**Akkermansia muciniphila Verru_Chthon cassette protein A (Amuc_0172)**

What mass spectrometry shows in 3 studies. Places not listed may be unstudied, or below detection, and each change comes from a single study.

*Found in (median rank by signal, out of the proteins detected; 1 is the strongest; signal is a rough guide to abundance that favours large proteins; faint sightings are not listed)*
- cultured cells; no. 190 of 1100 (2 studies, 69 to 310)
- feces (Mus musculus with Bacteroides caecimuris with Akkermansia muciniphila); no. 710 of 3900 (1 study)

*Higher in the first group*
- added Akkermansia muciniphila vs Bacteroides caecimuris alone, in control mice — feces of gnotobiotic mice colonized with Bacteroides caecimuris — quantified only in wild type, +Akkermansia (n=6)
- added Akkermansia muciniphila vs Bacteroides caecimuris alone, in Hsp60-deleted mice — feces of gnotobiotic mice colonized with Bacteroides caecimuris — quantified only in Hsp60 deletion, +Akkermansia (n=6)